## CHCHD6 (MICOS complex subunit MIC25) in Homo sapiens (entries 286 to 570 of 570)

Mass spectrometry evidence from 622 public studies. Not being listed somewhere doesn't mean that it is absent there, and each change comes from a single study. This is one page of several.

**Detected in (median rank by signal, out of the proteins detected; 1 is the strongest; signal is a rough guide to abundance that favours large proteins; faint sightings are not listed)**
* OV81.2 cells; #3800 of 7200 (1 study)
* SK-N-BE(2) cells (Homo sapiens with Human alphaherpesvirus 3); #3300 of 5600 (1 study)
* myotubes; #3100 of 4800 (1 study)
* liver; #3500 of 6000 (6 studies, 2100 to 4700)
* SU.86.86 cells; #4000 of 7900 (1 study)
* peripheral blood mononuclear cells; #3500 of 5900 (2 studies, 2900 to 4100)
* lung; #3900 of 7300 (4 studies, 2700 to 4600)
* PC-3 cells; #3900 of 7500 (4 studies, 2700 to 5300)
* HFF-1 cells; #3800 of 7200 (2 studies, 2300 to 5400)
* UM-UC-3 cells; #3300 of 5200 (1 study)
* BT40 cells; #3100 of 4600 (1 study)
* Ewing sarcoma cells; #3900 of 7300 (1 study)
* K562 cells; #4200 of 8300 (2 studies, 2800 to 5500)
* H441 cells; #4000 of 7600 (1 study)
* T47D cells; #3600 of 6200 (2 studies, 3400 to 3800)
* MV4-11 cells; #4000 of 7400 (1 study)
* articular chondrocytes; #3900 of 7200 (1 study)
* lung microvascular endothelial cells; #3200 of 4600 (1 study)
* BT-474 cells; #4100 of 7700 (2 studies, 3200 to 5000)
* HEK293T cells; #3700 of 6300 (19 studies, middle half 2300 to 4800)
* HEL92.1.7 cells; #3600 of 5800 (1 study)
* HBEC3-KT cells; #3200 of 4600 (1 study)
* lung endothelial cells; #4300 of 8500 (1 study)
* aortic endothelial cells; #4400 of 8600 (1 study)
* neural stem cells; #4300 of 8400 (2 studies)
* colon cancer cells; #3700 of 6100 (1 study)
* LNCaP cells; #4100 of 7600 (2 studies, 2500 to 5600)
* retinal pigment epithelium; #4000 of 7100 (1 study)
* renal proximal tubular epithelial cells (Homo sapiens with BK polyomavirus); #3800 of 6400 (1 study)
* MCF-7 cells; #4100 of 7400 (11 studies, middle half 3400 to 4400)
* SK-MEL-2 cells; #4200 of 8000 (1 study)
* brain organoids (Homo sapiens with Oropouche virus); #3400 of 5200 (1 study)
* renal proximal tubular epithelial cells; #3800 of 6400 (1 study)
* colorectal adenoma; #3400 of 5200 (2 studies, 3400 to 3500)
* monocyte-derived macrophages; #3800 of 6300 (2 studies, 3600 to 3900)
* cardiac endothelial cells; #4400 of 8400 (1 study)
* SK-N-BE(2)-C cells; #3300 of 4700 (1 study)
* SET-2 cells; #3700 of 5900 (1 study)
* liver sinusoidal endothelial cells; #4000 of 6800 (1 study)
* QBI-293 cells; #4100 of 7000 (1 study)
* iPSC-derived microglia; #4000 of 6700 (2 studies, 3600 to 4400)
* LNCaP AI cells; #4000 of 6700 (1 study)
* iPSC-derived cardiac cells; #4000 of 6800 (1 study)
* blood outgrowth endothelial cells; #4400 of 8300 (1 study)
* PNT1A cells; #3600 of 5300 (1 study)
* HFFF-TERT fibroblasts (Homo sapiens with Human betaherpesvirus 5); #4300 of 7800 (1 study)
* kidney endothelial cells; #4500 of 8500 (1 study)
* SUM159PT cells; #3700 of 5600 (3 studies, 2800 to 4100)
* KM12SM cells; #4000 of 6700 (1 study)
* HFFF2 cells; #4000 of 6700 (1 study)
* RD cells; #4400 of 7700 (2 studies, 2300 to 6400)
* RC-K8 cells; #4400 of 7800 (1 study)
* 1321N1 cells; #5200 of 11000 (1 study)
* LM2 cells; #4200 of 7100 (1 study)
* liver endothelial cells; #4600 of 8400 (1 study)
* cancer-associated fibroblasts; #4000 of 6400 (1 study)
* K029A cells; #4100 of 6600 (1 study)
* naive T cells; #3700 of 5400 (1 study)
* HaCaT cells; #4600 of 8400 (3 studies, 1500 to 5600)
* HPAC cells; #3900 of 6100 (1 study)
* patient-derived tumoroids; #4100 of 6600 (1 study)
* head and neck squamous cell carcinoma tumor; #4800 of 9200 (1 study)
* MFM223 and MDA-MB-231 cells; #4200 of 6900 (1 study)
* CD34+ hematopoietic stem/progenitor cells; #4200 of 7000 (1 study)
* OVCAR-8 cells; #3900 of 6000 (1 study)
* U1 cells (Homo sapiens with Human immunodeficiency virus 1); #4100 of 6400 (1 study)
* A549 cells (Homo sapiens with Human adenovirus C serotype 5); #3800 of 5600 (1 study)
* OPM-2 cells; #4600 of 8100 (1 study)
* NCI-H929 cells; #4700 of 8500 (1 study)
* MDA-MB-231-LM2 cells; #3800 of 5600 (1 study)
* melanoma; #4400 of 7300 (1 study)
* SNU-423 cells; #4200 of 6600 (1 study)
* U937 cells; #4100 of 6400 (1 study)
* SIG-M5 cells; #3900 of 5800 (1 study)
* organotypic epidermis; #4200 of 6700 (1 study)
* metastatic pancreatic ductal adenocarcinoma tumor; #4300 of 7000 (1 study)
* PSN1 cells; #4900 of 8900 (1 study)
* A-498 cells; #4500 of 7400 (1 study)
* liver spheroids; #4000 of 5900 (1 study)
* induced pluripotent stem cells; #4700 of 8000 (6 studies, 2900 to 5300)
* HFFF2 cells (Homo sapiens with Human betaherpesvirus 5); #4400 of 6800 (1 study)
* jejunal mucosa; #4200 of 6400 (1 study)
* AsPC-1 cells; #4300 of 6700 (1 study)
* jejunal enterocytes; #4200 of 6200 (1 study)
* luminal progenitor cells; #4100 of 5800 (1 study)
* NCI-H1568 cells; #4500 of 7200 (1 study)
* osteoblasts; #4500 of 7100 (1 study)
* jejunal enteroids; #4400 of 6700 (1 study)
* brain endothelial cells; #5000 of 8500 (1 study)
* endothelial colony forming cells; #5000 of 8300 (1 study)
* synovial membrane; #4500 of 7000 (1 study)
* embryonic stem cells; #5200 of 9000 (3 studies, 4300 to 6000)
* HUVEC; #5200 of 8900 (2 studies, 4800 to 5600)
* LS1034 cells; #4900 of 7900 (1 study)
* SW1463 cells; #5100 of 8600 (1 study)
* intestinal organoid monolayers (Homo sapiens with microbial community); #4400 of 6300 (1 study)
* lung tumor; #4600 of 6800 (2 studies, 4500 to 4700)
* HT-29 cells; #4900 of 7500 (5 studies, 2200 to 5600)
* bone marrow mesenchymal stem cells; #4700 of 7100 (1 study)
* giant cell tumor of bone cells; #4700 of 7000 (1 study)
* T-REx-293 cells; #5300 of 8900 (1 study)
* KM12 cells; #4600 of 6700 (1 study)
* cultured breast cell line; #4700 of 6900 (1 study)
* U-87 MG cells; #4900 of 7400 (1 study)
* MD55A3 cells; #5000 of 7700 (1 study)
* pancreatic tumor; #5200 of 8200 (2 studies)
* osteosarcoma cells; #4900 of 7100 (1 study)
* HFFF-TERT fibroblasts (Homo sapiens with human cytomegalovirus); #5000 of 7300 (1 study)
* IMR-90 cells; #5000 of 7500 (1 study)
* foreskin fibroblasts; #5500 of 8800 (1 study)
* NALM-6 cells; #5300 of 8100 (1 study)
* cholangiocytes; #5100 of 7500 (1 study)
* NCI-H660 cells; #5900 of 9500 (1 study)
* embryoid bodies; #5800 of 9000 (1 study)
* lentoid bodies; #5800 of 8700 (1 study)
* trophectoderm-like cells; #5900 of 8600 (1 study)

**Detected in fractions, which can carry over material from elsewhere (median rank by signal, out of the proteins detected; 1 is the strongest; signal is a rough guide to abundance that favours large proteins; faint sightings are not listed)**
* HCT116 cells, mitochondria; #210 of 1900 (2 studies, 160 to 260)
* neuroblastoma xenograft, plasma membrane; #540 of 4300 (1 study)
* NCI-H358 tumoroids, extracellular matrix extract; #450 of 2500 (1 study)
* U2OS cells, chromatin; #570 of 3100 (1 study)
* HAP1 cells, mitochondria; #560 of 2700 (1 study)
* U2OS cells, mitochondria-enriched membranes; #690 of 3900 (1 study)
* HEK293 cells, mitochondria; #870 of 4900 (4 studies, 360 to 1800)
* HEK293T cells, mitochondria; #650 of 2700 (2 studies, 510 to 790)
* K562 cells, mitochondria; #710 of 3100 (1 study)
* U2OS cells, microtubule-enriched residue; #780 of 2800 (1 study)
* cerebral cortex, synaptoneurosomes; #1200 of 5400 (1 study)
* SH-SY5Y cells, mitochondria; #870 of 3000 (1 study)
* hippocampus, RIPA buffer extract; #1100 of 4200 (1 study)
* iPSC-derived cardiac fibroblast matrix, decellularized extracellular matrix; #1400 of 5700 (1 study)
* retinal pigment epithelium, mitochondria-enriched fraction; #1200 of 4100 (1 study)
* NGP cells, plasma membrane; #1600 of 5500 (1 study)

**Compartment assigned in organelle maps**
* mitochondrion; U2OS cells, NCI-H1568 cells, NCI-H1975 cells, NCI-H2009 cells, NCI-H727 cells, Flp-In 293 cells, MRC-5 cells, fibroblasts, HFFF2 cells, liver, HEK293 cells, SGBS adipocytes, iNeurons, iPSC-CMs, A549 cells

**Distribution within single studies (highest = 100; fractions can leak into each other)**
* pleura cancer cell lines 100, endometrium cancer cell lines 98, pancreas cancer cell lines 93, esophagus cancer cell lines 86, down to thyroid cancer cells 37
* SK-BR-3 cells 100, LCC2 cells 98, HCC1937 cells 94, HCC1569 cells 83, down to HCC1187 cells 40
* HCC1419 cells 100, T47D cells 62, CAL-51 cells 61, BT-20 cells 52, down to SUM149PT cells 29
* HL-60 cells 100, KG-1a cells 85, Kasumi-1 cells 77, SKM-1 cells 77, down to MOLM-13 cells 19
* RPMI-7951 cells 100, A375 cells 99, G-361 cells 85, SH-4 cells 60, down to SK-MEL-3 cells 31
* RPMI-8402 cells 100, COG-LL-355h cells 64, MOLT-14 cells 56, Jurkat cells 49, down to Kasumi-9 cells 20
* KYSE-270 cells 100, TT cells 44, SU.86.86 cells 27, COR-L24 cells 27
* Jurkat cells 100, HEK293T cells 59, CAL-33 cells 29, SK-N-AS cells 11
* HepG2 cells 100, SNU-182 cells 87, Hep3B cells 65, HuH-1 cells 59, down to HLF cells 30
* NCI-H2030 cells 100, BLM cells 95, NCI-H1975 cells 85, LPS141 cells 72, down to K562 cells 11
* PANC-1 cells 100, SW1990 cells 60, MIA PaCa-2 cells 47, HPAC cells 38, down to Panc 10.05 cells 22
* LNCaP cells 100, U2OS cells 74, RKO cells 46, A549 cells 45, down to MCF7 cells 7
* HepG2 cells 100, SNU-182 cells 86, Hep3B cells 65, HuH-1 cells 60, down to PH5CM-LTb1 cells 30
* NBL-S cells 100, NLF cells 49, SH-SY5Y cells 46
* astrocytes 100, GIN28 cells 38, GIN8 cells 33, GIN31 cells 28

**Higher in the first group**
* cortical organoids (IDMA medium) vs undifferentiated iPSCs, in 10-week cortical organoids differentiated from human induced pluripotent stem cells vs human induced pluripotent stem cells (UCLiOO017-A-1 line): 20x (n=3)
* cortical organoids (BrainPhys medium) vs undifferentiated iPSCs, in 10-week cortical organoids differentiated from human induced pluripotent stem cells vs human induced pluripotent stem cells (UCLiOO017-A-1 line): 11x (n=3)
* 14 days of differentiation (PBS) vs undifferentiated, in human neural stem cells differentiated in culture for 14 days vs human neural stem cells in culture: 1.6x (n=3)
* 120 days of differentiation vs undifferentiated stem cells, in human neocortex-derived neuroepithelial stem cell cultures: 4.5x (n=2)
* rosiglitazone vs solvent control, in adipocytes differentiated in culture from stromal vascular fraction cells of human subcutaneous adipose tissue: 2x (n=7)
* embryoid bodies vs iPSCs, in embryoid bodies differentiated from human hi12 iPSCs vs human hi12 induced pluripotent stem cells: 1.4x (n=3)
* PFN1 overexpression vs empty vector, in human NCI-H1299 lung adenocarcinoma cells: 1.8x (n=3)
* MRPS31 knockout vs wild type, in human HEK293 cells: 1.7x (n=4)
* chronic heat stress 39 °C for 4 days vs 37 °C, Hsp90β knockout, in human HEK293T cells: 1.5x (n=3)
* CD44 siRNA knockdown vs control, in human Hs578T breast cancer cells: 1.3x (n=3)
* replicative senescent vs proliferative, in NP-40-insoluble fraction of human IMR90 lung fibroblasts: 1.9x (n=4)
* replicative senescent vs proliferative, both ATP-supplemented, in NP-40-insoluble fraction of human IMR90 lung fibroblasts: 2.1x (n=4)
* replicative senescent vs proliferative, in total lysate of human IMR90 lung fibroblasts: 1.7x (n=4)
* DMAG-17 (3 days) vs untreated, in proliferative early-passage human IMR90 lung fibroblasts: 1.6x (n=3)
* serum starvation (0.01% FBS, 1 day) vs complete medium, in proliferative early-passage human IMR90 lung fibroblasts: 1.6x (n=3)
* replicative senescent vs proliferative cells, in human IMR90 lung fibroblasts: 1.5x (n=4)
* induced hepatocytes vs iPSCs, both control, in induced hepatocytes differentiated from human iPSCs in culture vs human induced pluripotent stem cells: 2x (n=5)
* Ngn2-induced neurons (18 days) vs hiPSCs, in human hiPSC-derived Ngn2-induced neurons vs human hiPSCs: 13x (n=2)
* day 1 vs day 0 of neuronal differentiation, in H9 human embryonic stem cells differentiating into induced neurons by NGN2 induction: 2x (n=2)
* day 2 vs day 0 of neuronal differentiation, in H9 human embryonic stem cells differentiating into induced neurons by NGN2 induction: 2.6x (n=2)
* day 4 vs day 0 of neuronal differentiation, in H9 human embryonic stem cells differentiating into induced neurons by NGN2 induction: 4.7x (n=2)
* day 6 vs day 0 of neuronal differentiation, in H9 human embryonic stem cells differentiating into induced neurons by NGN2 induction: 5.7x (n=2); this study has 3 more such comparisons
* 9 days of differentiation vs undifferentiated iPSCs, in human iPSC-derived NGN2-induced glial-free excitatory neurons (igNeurons) differentiated from iPSCs: 6.2x (n=3)
* day 40 neurons vs undifferentiated iPSCs, in human iPSC-derived NGN2-induced glial-free excitatory neurons (igNeurons) differentiated from iPSCs: 10x (n=3)
* day 7 of neuronal induction vs undifferentiated iPSCs, in human iPSC-derived cells carrying doxycycline-inducible NGN2, cultured feeder-free: 4.1x (n=3)
* day 14 of neuronal induction vs undifferentiated iPSCs, in human iPSC-derived cells carrying doxycycline-inducible NGN2, cultured feeder-free: 5.1x (n=3)
* day 60 vs day 5 of maturation, wild type, in human iPSC-derived cardiomyocytes: 3x (n=3)
* day 17 of differentiation vs day 0, in human induced pluripotent stem cells differentiated into keratinocytes in culture: 1.8x (n=5)
* day 7 of neuronal differentiation vs undifferentiated iPSCs, in human KOLF2.1J iPSCs differentiated into neurons in culture: 2.9x (n=5)
* day 10 of neuronal differentiation vs undifferentiated iPSCs, in human KOLF2.1J iPSCs differentiated into neurons in culture: 4.8x (n=5)
* day 14 of neuronal differentiation vs undifferentiated iPSCs, in human KOLF2.1J iPSCs differentiated into neurons in culture: 5x (n=5)
* day 21 of neuronal differentiation vs undifferentiated iPSCs, in human KOLF2.1J iPSCs differentiated into neurons in culture: 6.5x (n=5)
* day 28 of neuronal differentiation vs undifferentiated iPSCs, in human KOLF2.1J iPSCs differentiated into neurons in culture: 6.7x (n=5)
* day 7 of differentiation vs day 0 iPSCs, in human Ff-I01 iPSCs differentiated into hepatocyte-like cells in 2D culture: 1.4x (n=3)
* day 9 of differentiation vs day 0 iPSCs, in human Ff-I01 iPSCs differentiated into hepatocyte-like cells in 2D culture: 1.4x (n=3)
* day 11 of differentiation vs day 0 iPSCs, in human Ff-I01 iPSCs differentiated into hepatocyte-like cells in 2D culture: 1.8x (n=3)
* day 13 of differentiation vs day 0 iPSCs, in human Ff-I01 iPSCs differentiated into hepatocyte-like cells in 2D culture: 2.2x (n=3)
* day 17 of differentiation vs day 0 iPSCs, in human Ff-I01 iPSCs differentiated into hepatocyte-like cells in 2D culture: 2.6x (n=2)
* hypoxia (1% O2, 48 h) then 5-day normoxic recovery vs normoxia at day 25, in iPSC-derived kidney organoids at day 25 of differentiation: quantified only in d25 post-hypoxia (n=4)
* aortic valve stenosis vs mitral valve regurgitation, in left ventricular myocardial tissue of human adults: 1.6x (n=17)
* day 15 of differentiation vs day 0, wild type, in human LUHMES cells differentiated towards neurons in culture: 1.9x (n=3)
* STARD7 shRNA knockdown vs control shRNA, in human MCF7 breast cancer cells: 1.5x (n=3)
* tamoxifen-resistant (TAMR) vs parental, both serum-starved and unstimulated, in human MCF7 breast cancer cells: 1.6x (n=3)
* tamoxifen-resistant (TAMR) cells with 4-hydroxytamoxifen vs parental cells in normal medium, in human MCF7 breast cancer cells: 1.5x (n=3)
* E14 (1 µM, 18 h) vs DMSO, in human MM.1S multiple myeloma cells: 1.7x (n=4)
* 500 nM brequinar (7 days) vs DMSO, in human PaTu-8902 pancreatic cancer cells: 1.4x (n=3)
* 5 uM brequinar (7 days) vs DMSO, in human PaTu-8902 pancreatic cancer cells: 1.3x (n=3)
* day 3 vs day 0 of neuronal induction, 2D culture, in human ReNcell neural stem cells differentiated into neurons: 1.7x (n=2)
* day 8 vs day 0 of neuronal induction, 2D culture, in human ReNcell neural stem cells differentiated into neurons: 2.3x (n=2)
* day 18 vs day 0 of neuronal induction, 2D culture, in human ReNcell neural stem cells differentiated into neurons: 1.7x (n=2)
* day 18 vs day 0 of neuronal induction, 3D culture, in human ReNcell neural stem cells differentiated into neurons: 1.9x (n=2)
* palbociclib 6 days vs 2 days, in human RPE1 cells arrested in G1 with palbociclib: 1.6x (n=3)
* differentiated vs undifferentiated, wild type, in human SH-SY5Y neuroblastoma cells: 3.2x (n=3)
* retinoic acid in 10% FBS for 6 days vs undifferentiated, in human SH-SY5Y neuroblastoma cells: 3.7x (n=3)
* retinoic acid then retinoic acid plus TPA in 10% FBS for 6 days vs undifferentiated, in human SH-SY5Y neuroblastoma cells: 2.2x (n=3)
* retinoic acid in 3% FBS for 6 days vs undifferentiated, in human SH-SY5Y neuroblastoma cells: 2.9x (n=3)
* retinoic acid then retinoic acid plus TPA in 3% FBS for 6 days vs undifferentiated, in human SH-SY5Y neuroblastoma cells: 2.9x (n=3)
* differentiation for 10 days vs undifferentiated, wild type, in human SH-SY5Y neuroblastoma cells: 2.3x (n=3)
* hypospermatogenesis vs obstructive azoospermia with normal spermatogenesis, in formalin-fixed paraffin-embedded testis biopsies from men with azoospermia: 6.2x (n=9)
* Sertoli cell only syndrome vs obstructive azoospermia with normal spermatogenesis, in formalin-fixed paraffin-embedded testis biopsies from men with azoospermia: 14x (n=9)
* PMA-differentiated M0 macrophages vs undifferentiated THP-1 monocytes, in PMA-differentiated human THP-1 macrophages vs human THP-1 cells: 3.2x (n=3)
* temozolomide for 13 days vs untreated, in human U251 glioblastoma cells under continuous temozolomide treatment: 1.5x (n=5)
* 32 °C vs 37 °C in non-silencing control cells, in human U-2 OS osteosarcoma cells: 1.8x (n=4)
* TA shRNA knockdown vs no knockdown, both with doxycycline for 9 days, in human WaGa Merkel cell carcinoma cells: 1.5x (n=3)
* etoposide-resistant WERI-ETOR vs parental WERI-RB1, in human WERI-RB1 retinoblastoma cells: 1.6x (n=5)

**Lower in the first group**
* TGS1 knockdown vs control shRNA, in human acute myeloid leukaemia cells: 1.9x (n=3)
* EBV infection (4 days) vs uninfected, in primary B cells isolated from human peripheral blood and cultured: 1.4x (n=3)
* EBV infection (7 days) vs uninfected, in primary B cells isolated from human peripheral blood and cultured: 1.7x (n=3)
* EBV infection (14 days) vs uninfected, in primary B cells isolated from human peripheral blood and cultured: 1.9x (n=3)
* EBV infection (28 days) vs uninfected, in primary B cells isolated from human peripheral blood and cultured: 2.1x (n=3)
* BRG1 knockout after 8 months vs early time point, in human HCT116 colorectal cancer cells: 1.4x (n=2)
* AAV5 triple transfection (72 h) vs mock transfection, in human FreeStyle 293-F (HEK293) suspension cells: 2.7x (n=3)
* COX6B1 knockout vs wild type, in human HEK293 cells: 1.6x (n=3)
* pro-fibrotic conditions (no bFGF, higher seeding density) vs control (bFGF), in decellularized extracellular matrix deposited by iPSC-derived cardiac fibroblasts: 2.2x (n=3)
* LNCaP prostate cancer cells vs benign RWPE-1 cells, both in MEM, in human LNCaP prostate cancer cells vs human RWPE-1 benign prostate epithelial cells: 2.3x (n=3)
* CL1-5 cell line vs CL1-0 cell line, in membrane proteins from human lung adenocarcinoma cell lines: 2.2x (n=3)
* TR-57 (150 nM, 48 h) vs DMSO vehicle, in human MDA-MB-231 triple-negative breast cancer cells: 1.7x (n=11)
* radioresistant vs parental (radiosensitive), in human MDA-MB-231 triple-negative breast cancer cells: 5x (n=3)
* IGF1 supplementation vs none, day 5 of differentiation, in primary human myotubes differentiated in culture from skeletal muscle myoblasts in serum-free medium: 1.5x (n=4)
* IGF1 supplementation vs none, day 7 of differentiation, in primary human myotubes differentiated in culture from skeletal muscle myoblasts in serum-free medium: 1.6x (n=4)
* IGF1 supplementation vs none, day 10 of differentiation, in primary human myotubes differentiated in culture from skeletal muscle myoblasts in serum-free medium: 1.6x (n=4)
* pancreatic ductal adenocarcinoma vs normal, in formalin-fixed paraffin-embedded pancreas tissue from people: 1.6x (n=9)
* sotorasib plus JWJ-01-306 vs sotorasib alone (5 days), in human pancreatic ductal adenocarcinoma cells: 1.5x (n=3)
* PC3 prostate cancer cells vs benign RWPE-1 cells, both in MEM, in human PC3 prostate cancer cells vs human RWPE-1 benign prostate epithelial cells: 1.8x (n=3)
* STAU1 knockdown vs control, in human RD embryonal rhabdomyosarcoma cells: 2.9x (n=3)
* 48 h after enzymatic dissociation vs undissociated monolayer, in human induced pluripotent stem cell-derived retinal pigment epithelium monolayers: 1.4x (n=3)
* semantic dementia vs non-demented controls, in laser-microdissected grey matter of temporal cortex from human post-mortem brain: 1.6x (n=22)
* laminar shear stress vs static, in human umbilical vein endothelial cells (HUVEC) cultured under flow or static conditions: 1.6x (n=4)

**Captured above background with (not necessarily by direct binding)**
* 3xFLAG-AMBRA1 pull-down vs 3xFLAG alone, both with pevonedistat, in anti-FLAG pull-downs from human BT-12 atypical teratoid rhabdoid tumor cells: 2.1x (n=5)
* 3xFLAG-AMBRA1 pull-down vs 3xFLAG alone, in anti-FLAG pull-downs from human BT-16 atypical teratoid rhabdoid tumor cells: quantified only in BT16 AMBRA1 (n=5)
* 3xFLAG-AMBRA1 pull-down vs 3xFLAG alone, both with pevonedistat, in anti-FLAG pull-downs from human CHLA-06 atypical teratoid rhabdoid tumor cells: 2x (n=5)
* COA7-Flag pull-down vs wild-type control pull-down, galactose medium, in anti-FLAG pull-downs from DSP cross-linked human cultured cells: quantified only in COA7-Flag galactose (n=3)
* TMEM126A-Flag pull-down vs wild-type control, digitonin, in anti-FLAG pull-downs from human cultured cells: quantified only in TMEM126A-Flag Dig (n=3)
* wild-type Sec61b pull-down vs control pull-down, in Sec61b pull-downs from human HEK293 cells: 3.8x (n=2)
* ATP5MG-tFT pull-down vs ILE-Deg-tFT pull-down, in GFP-Trap pull-downs from human HEK293 Flp-In T-REx cells: quantified only in ATP5MG-tFT (n=4)
* ATP5MG-tFT pull-down vs pull-down from cells without fusion protein, in GFP-Trap pull-downs from human HEK293 Flp-In T-REx cells: quantified only in ATP5MG-tFT (n=4)
* MTS-APEX2 labelling pull-down vs negative control, in streptavidin pull-downs of biotin-labelled proteins from human HEK293 cells expressing mitochondrial matrix-targeted APEX2: quantified only in MTS-APEX2 (n=3)
* FLAG-TOM20 pull-down vs control pull-down, in anti-FLAG pull-downs of mitochondria from human HEK293 Flp-In T-REx cells: 8x (n=4)
* MIA40-Strep pull-down vs mock control pull-down, in Strep pull-downs from human HEK Flp-In T-REx cells expressing MIA40-Strep vs Strep pull-downs from human HEK Flp-In T-REx cells expressing no bait (mock): quantified only in MIA40-Strep (n=8)
* anti-SSBP1 antibody vs control IgG, in antibody-guided proximity-labeling pull-downs from human HEK293T cells: quantified only in SSBP1 antibody (n=3)
* FAM134B BiCAP pull-down vs control vector pull-down, in anti-GFP BiCAP pull-downs from human HEK293T cells co-expressing V1 and V2 constructs: 3.8x (n=3)
* FAM134B BiCAP pull-down vs control vector pull-down, both with Torin 1, in anti-GFP BiCAP pull-downs from human HEK293T cells co-expressing V1 and V2 constructs: 10x (n=3)
* Flag-p62 pull-down vs empty vector pull-down, in anti-Flag pull-downs from human HEK293T cells: quantified only in Flag-p62 (n=3)
* TOMM22-FLAG pull-down vs empty vector pull-down, in anti-FLAG pull-downs from mitochondria of human HEK293T cells: 9.6x (n=4)
* TOMM22-FLAG pull-down vs empty vector pull-down, both after tBu-PhoX crosslinking, in anti-FLAG pull-downs from mitochondria of human HEK293T cells: quantified only in TOMM22-FLAG crosslinked (n=5)
* AFG3L2 E408Q-His pull-down vs cells without His-tagged bait, in anti-His pull-downs from human HEK293T Flp-In T-REx cells after DSP cross-linking and digitonin lysis: quantified only in AFG3L2 E408Q bait (n=4)
* His-VHHp62 pull-down vs beads without VHHp62, in anti-His magnetic bead pull-downs from lysates of human Huh7 cells: quantified only in WT VHHp62 (n=3)
* wild-type envelope pull-down vs control pull-down, in anti-FLAG pull-downs from human Huh7 cells expressing FLAG-tagged dengue virus envelope protein: 14x (n=3)
* E273T envelope pull-down vs control pull-down, in anti-FLAG pull-downs from human Huh7 cells expressing FLAG-tagged dengue virus envelope protein: 17x (n=3)
* mEGFP-SEC22B pull-down vs mEGFP alone pull-down, in GFP-Trap pull-downs from lentivirally transduced human HUVECs: quantified only in SEC22B-GFP (n=3)
* anti-KMT9α pull-down vs rabbit IgG, in anti-rabbit IgG and antibody pull-downs from human PC-3M prostate cancer cells: quantified only in KMT9α IP (n=3)
* YFP-PML pull-down vs wild-type control pull-down, both untreated, in anti-GFP nanobody pull-downs from nuclear extracts of human U2OS cells: 2.5x (n=4)

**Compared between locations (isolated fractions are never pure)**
* density fraction 7 (mitochondria-enriched EVs) vs fraction 4 (endo-lysosomal-enriched EVs), in extracellular vesicles isolated by density gradient from postmortem brain tissue of individuals with Alzheimer's disease: 7.9x higher (n=8)
* density fraction 8 vs fraction 1, in extracellular vesicles isolated by density gradient from postmortem brain tissue of individuals with Alzheimer's disease: 31x higher (n=5)
* membrane/organelle fraction vs cytosol, resting cells, in Homo sapiens CD4+ T cells: 6.1x higher (n=3)
* isolated cerebral vessels vs bulk cortical tissue, in cortical brain tissue of healthy adult humans: 7.6x lower (n=4)
* cultured fibroblasts vs cultured keratinocytes, in Homo sapiens: 2.1x lower (n=5)
* nuclear vs cytoplasmic fraction, mock-infected, in Homo sapiens foreskin fibroblasts: quantified only in Nucleus mock (n=3)
* nuclear fraction vs cytoplasmic fraction, in Homo sapiens HEK293F cells: quantified only in nucleus input (n=4)
* HepG2 cells vs PH5CH hepatocytes, in Homo sapiens: 2.9x higher (n=3)
* liver sinusoidal endothelial cells vs hepatocytes, in Homo sapiens: 3.3x lower (n=3)
* nucleus vs whole cell input, in human neural stem cells: 2x lower (n=4)
* nucleus vs cytosol, in human neural stem cells: 2x lower (n=4)
* hSYN1::dTomato+ neurons vs SOX2::EGFP+ progenitors at day 40, in Homo sapiens: 1.9x higher (n=3)
* hSYN1::dTomato+ neurons vs SOX2::EGFP+ progenitors at day 60, in Homo sapiens: 1.7x higher (n=3)
* hSYN1::dTomato+ neurons vs SOX2::EGFP+ progenitors at day 90, in Homo sapiens: 1.6x higher (n=3)
* hSYN1::dTomato+ neurons vs SOX2::EGFP+ progenitors at day 120, in Homo sapiens: 1.4x higher (n=3)
* RKO cells vs iPSCs, in Homo sapiens: 2.5x higher (n=3)
* white matter vs cortex in control brain, in laser-microdissected formalin-fixed post-mortem human brain tissue: 4.9x lower (n=3)

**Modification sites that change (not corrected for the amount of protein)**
* S13 phosphorylation (Q9BRQ6): 18 nM carfilzomib (24 h) vs DMSO, in human MM.1S multiple myeloma cells: 8.5x higher (n=3)
* S13 phosphorylation (Q9BRQ6): USP7 inhibitor (2 h) vs untreated, in human retinal pigment epithelial cells: 1.4x higher (n=3)
* S13 phosphorylation (Q9BRQ6): USP7 inhibitor (4 h) vs untreated, in human retinal pigment epithelial cells: 1.6x higher (n=2)
* S42 phosphorylation (Q9BRQ6): 10% serum (10 min) vs untreated, in human HepG2 cells: 89x lower (n=4)
* S43 phosphorylation (Q9BRQ6): 10% serum (10 min) vs untreated, in human HaCaT cells: 22x higher (n=4)
* S43 phosphorylation (Q9BRQ6): 10% serum (10 min) vs untreated, in human HepG2 cells: 1.8x higher (n=4)
* S74 phosphorylation (Q9BRQ6): vvDD-IL2 vaccinia virus infection vs mock, in human PANC-1 pancreatic carcinoma cells: 1.5x higher (n=4)
* T49 phosphorylation (Q9BRQ6): 10% serum (10 min) vs untreated, in human cardiac myocytes (HCM) in culture: 2.8x lower (n=4)